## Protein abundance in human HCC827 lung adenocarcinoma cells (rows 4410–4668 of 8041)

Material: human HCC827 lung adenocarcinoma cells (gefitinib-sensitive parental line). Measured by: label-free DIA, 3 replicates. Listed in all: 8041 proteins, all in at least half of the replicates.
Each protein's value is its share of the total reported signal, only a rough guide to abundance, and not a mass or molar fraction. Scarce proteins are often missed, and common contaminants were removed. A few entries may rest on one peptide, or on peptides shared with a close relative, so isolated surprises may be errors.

| rank | gene name | amount (ppm) |
| --- | --- | --- |
| 4410 | NDUFB8 | 29 |
| 4411 | MRPS12 | 29 |
| 4412 | VCAN | 29 |
| 4413 | OSBPL2 | 29 |
| 4414 | MTX3 | 29 |
| 4415 | ACYP2 | 29 |
| 4416 | EMSY | 29 |
| 4417 | SIRT1 | 29 |
| 4418 | SNTB2 | 29 |
| 4419 | OSGEPL1 | 29 |
| 4420 | TAF12 | 29 |
| 4421 | CFAP20 | 29 |
| 4422 | ECSIT | 29 |
| 4423 | RCC1L | 29 |
| 4424 | GPBP1L1 | 29 |
| 4425 | GPR89A/GPR89B | 29 |
| 4426 | POLR3A | 29 |
| 4427 | GLIPR1 | 29 |
| 4428 | HDDC2 | 29 |
| 4429 | CRIP2 | 29 |
| 4430 | ZNF574 | 29 |
| 4431 | FXR2 | 29 |
| 4432 | GINS3 | 29 |
| 4433 | RUFY2 | 29 |
| 4434 | YJU2 | 29 |
| 4435 | TYW3 | 29 |
| 4436 | COIL | 29 |
| 4437 | CCDC90B | 28 |
| 4438 | SDHC | 28 |
| 4439 | USE1 | 28 |
| 4440 | SNX30 | 28 |
| 4441 | RNGTT | 28 |
| 4442 | UGT8 | 28 |
| 4443 | RNF181 | 28 |
| 4444 | C5orf22 | 28 |
| 4445 | CHML | 28 |
| 4446 | SLC25A10 | 28 |
| 4447 | NUDT19 | 28 |
| 4448 | COQ3 | 28 |
| 4449 | PPP3R1 | 28 |
| 4450 | DGKE | 28 |
| 4451 | ARID2 | 28 |
| 4452 | PVR | 28 |
| 4453 | THADA | 28 |
| 4454 | KRTCAP2 | 28 |
| 4455 | ZNF587 | 28 |
| 4456 | MBP | 28 |
| 4457 | STX3 | 28 |
| 4458 | NKX2-1 | 28 |
| 4459 | BLMH | 28 |
| 4460 | ASRGL1 | 28 |
| 4461 | STK16 | 28 |
| 4462 | TRNT1 | 28 |
| 4463 | SAR1B | 28 |
| 4464 | SMG6 | 28 |
| 4465 | ANKRD27 | 28 |
| 4466 | UBFD1 | 28 |
| 4467 | ARHGAP1 | 28 |
| 4468 | MTM1 | 28 |
| 4469 | AP1M1 | 28 |
| 4470 | TMEM63A | 28 |
| 4471 | TNPO2 | 28 |
| 4472 | NFX1 | 28 |
| 4473 | PXN | 28 |
| 4474 | SCAF11 | 28 |
| 4475 | PACS1 | 28 |
| 4476 | THOC6 | 28 |
| 4477 | CEP43 | 28 |
| 4478 | VASN | 28 |
| 4479 | THUMPD3 | 28 |
| 4480 | ACTR10 | 28 |
| 4481 | FOLR1 | 28 |
| 4482 | GALNT10 | 28 |
| 4483 | NGLY1 | 28 |
| 4484 | NDUFB6 | 28 |
| 4485 | YTHDF2 | 28 |
| 4486 | GGA1 | 28 |
| 4487 | BCAP29 | 28 |
| 4488 | TBC1D25 | 28 |
| 4489 | TRAPPC3 | 28 |
| 4490 | CCNK | 28 |
| 4491 | TMEM214 | 28 |
| 4492 | KIFAP3 | 28 |
| 4493 | GON7 | 28 |
| 4494 | EXOSC1 | 28 |
| 4495 | HS2ST1 | 28 |
| 4496 | TBCE | 28 |
| 4497 | MGAT1 | 28 |
| 4498 | AAMP | 28 |
| 4499 | BACC1 | 28 |
| 4500 | HYI | 28 |
| 4501 | APOOL | 28 |
| 4502 | EXD2 | 28 |
| 4503 | ISY1 | 28 |
| 4504 | PAAF1 | 28 |
| 4505 | DHRS3 | 28 |
| 4506 | PARN | 28 |
| 4507 | NEK7 | 27 |
| 4508 | POLR3D | 27 |
| 4509 | NOC3L | 27 |
| 4510 | EMC10 | 27 |
| 4511 | SPTBN2 | 27 |
| 4512 | MCM3AP | 27 |
| 4513 | BLOC1S2 | 27 |
| 4514 | KRI1 | 27 |
| 4515 | MLLT3 | 27 |
| 4516 | TANC2 | 27 |
| 4517 | CD276 | 27 |
| 4518 | DHODH | 27 |
| 4519 | RIOX2 | 27 |
| 4520 | LRRC20 | 27 |
| 4521 | BCL7C | 27 |
| 4522 | NELFA | 27 |
| 4523 | SUPT7L | 27 |
| 4524 | HPS3 | 27 |
| 4525 | FBXO42 | 27 |
| 4526 | ACTR8 | 27 |
| 4527 | C1orf50 | 27 |
| 4528 | OTUD7B | 27 |
| 4529 | HS1BP3 | 27 |
| 4530 | KDM1B | 27 |
| 4531 | POLR1G | 27 |
| 4532 | MOCOS | 27 |
| 4533 | FBXO17 | 27 |
| 4534 | ZNF511 | 27 |
| 4535 | CORO7 | 27 |
| 4536 | TDP1 | 27 |
| 4537 | NAF1 | 27 |
| 4538 | NHERF1 | 27 |
| 4539 | CLPTM1L | 27 |
| 4540 | VPS52 | 27 |
| 4541 | TRIM33 | 27 |
| 4542 | WDR18 | 27 |
| 4543 | TRIM47 | 27 |
| 4544 | MRPS21 | 27 |
| 4545 | TRADD | 27 |
| 4546 | ME3 | 27 |
| 4547 | BTN3A3 | 27 |
| 4548 | THYN1 | 27 |
| 4549 | NDUFAF1 | 27 |
| 4550 | NSL1 | 27 |
| 4551 | SRGAP2 | 27 |
| 4552 | LSM12 | 27 |
| 4553 | PIK3CB | 27 |
| 4554 | PANK4 | 27 |
| 4555 | MPHOSPH6 | 27 |
| 4556 | NUDT8 | 27 |
| 4557 | SMAD4 | 27 |
| 4558 | CIC | 27 |
| 4559 | DCAF11 | 27 |
| 4560 | FNBP4 | 27 |
| 4561 | GEMIN6 | 27 |
| 4562 | GOLPH3L | 27 |
| 4563 | ARAF | 27 |
| 4564 | SH3GLB2 | 27 |
| 4565 | PREPL | 27 |
| 4566 | CTDSPL2 | 27 |
| 4567 | WWC1 | 27 |
| 4568 | NAA16 | 27 |
| 4569 | LARP4B | 27 |
| 4570 | TIMP1 | 27 |
| 4571 | ZCCHC4 | 27 |
| 4572 | CORO1A | 27 |
| 4573 | STX10 | 27 |
| 4574 | DNMT3A | 27 |
| 4575 | PSMC3IP | 27 |
| 4576 | GK | 27 |
| 4577 | MED29 | 27 |
| 4578 | HLA-DRB1 | 27 |
| 4579 | COA3 | 27 |
| 4580 | POP4 | 27 |
| 4581 | RER1 | 27 |
| 4582 | ALDH6A1 | 27 |
| 4583 | YAP1 | 27 |
| 4584 | RNF31 | 27 |
| 4585 | GNAI1 | 26 |
| 4586 | MAGI3 | 26 |
| 4587 | ARVCF | 26 |
| 4588 | TXN2 | 26 |
| 4589 | KIAA1217 | 26 |
| 4590 | TMEM45B | 26 |
| 4591 | MRPL20 | 26 |
| 4592 | IPO11 | 26 |
| 4593 | GATAD2A | 26 |
| 4594 | ACTG1 | 26 |
| 4595 | TTC7A | 26 |
| 4596 | TPMT | 26 |
| 4597 | SLC9A6 | 26 |
| 4598 | TRIP10 | 26 |
| 4599 | LY6D | 26 |
| 4600 | ABTB2 | 26 |
| 4601 | ZFP91 | 26 |
| 4602 | CHMP4A | 26 |
| 4603 | DPH2 | 26 |
| 4604 | INAVA | 26 |
| 4605 | FCF1 | 26 |
| 4606 | GLMN | 26 |
| 4607 | MRPL55 | 26 |
| 4608 | KMT2A | 26 |
| 4609 | ALPP | 26 |
| 4610 | HAUS5 | 26 |
| 4611 | RGS10 | 26 |
| 4612 | MOCS3 | 26 |
| 4613 | PMS1 | 26 |
| 4614 | UNC119B | 26 |
| 4615 | DDI2 | 26 |
| 4616 | GADD45GIP1 | 26 |
| 4617 | ZNF687 | 26 |
| 4618 | MOCS2 | 26 |
| 4619 | NDUFA12 | 26 |
| 4620 | CASP6 | 26 |
| 4621 | LSR | 26 |
| 4622 | ATG16L1 | 26 |
| 4623 | WDFY3 | 26 |
| 4624 | STK3 | 26 |
| 4625 | OCLN | 26 |
| 4626 | COL17A1 | 26 |
| 4627 | SDF2 | 26 |
| 4628 | MTSS2 | 26 |
| 4629 | APOL1 | 26 |
| 4630 | CERS2 | 26 |
| 4631 | CDC26 | 26 |
| 4632 | RNF145 | 26 |
| 4633 | TIMM17B | 26 |
| 4634 | NF2 | 26 |
| 4635 | RAPGEF6 | 26 |
| 4636 | TNRC6B | 26 |
| 4637 | SLC12A9 | 26 |
| 4638 | TARBP1 | 26 |
| 4639 | ATP6V0C | 26 |
| 4640 | FAM111B | 26 |
| 4641 | TBC1D7 | 26 |
| 4642 | SYNJ2BP | 26 |
| 4643 | TXLNA | 26 |
| 4644 | ZNF579 | 26 |
| 4645 | CHCHD4 | 26 |
| 4646 | TMEM126B | 26 |
| 4647 | XRCC4 | 26 |
| 4648 | KIF15 | 26 |
| 4649 | ZBTB33 | 26 |
| 4650 | CTDSP1 | 26 |
| 4651 | TCAF2 | 26 |
| 4652 | DAPP1 | 26 |
| 4653 | ARL3 | 26 |
| 4654 | GTPBP10 | 25 |
| 4655 | UNG | 25 |
| 4656 | CENPV | 25 |
| 4657 | SCAMP2 | 25 |
| 4658 | SPEN | 25 |
| 4659 | MAVS | 25 |
| 4660 | ZNF281 | 25 |
| 4661 | FBXO11 | 25 |
| 4662 | PIGR | 25 |
| 4663 | CEBPZOS | 25 |
| 4664 | CHMP1B | 25 |
| 4665 | SKIC8 | 25 |
| 4666 | PEX6 | 25 |
| 4667 | CDC42EP4 | 25 |
| 4668 | AMMECR1 | 25 |